Cricetulus griseus I79_005480 (U2 small nuclear ribonucleoprotein A)

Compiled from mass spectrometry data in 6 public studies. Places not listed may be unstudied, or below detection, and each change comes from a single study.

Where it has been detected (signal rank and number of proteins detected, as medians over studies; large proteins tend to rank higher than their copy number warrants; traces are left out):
CHO-K1 cells | no. 570 of 3000 (5 studies, 230 to 1400)
CHO-K1GS cells | no. 1200 of 4700 (1 study)

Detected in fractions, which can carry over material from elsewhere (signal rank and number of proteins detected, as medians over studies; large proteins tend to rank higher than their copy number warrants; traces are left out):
CHO cells, subcellular fractions pooled | no. 1200 of 4600 (1 study)

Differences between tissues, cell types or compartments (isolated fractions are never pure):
Cricetulus griseus CHO-K1 cells | small extracellular vesicles vs soluble host cell protein, late death phase | quantified only in HCP late death (n=2)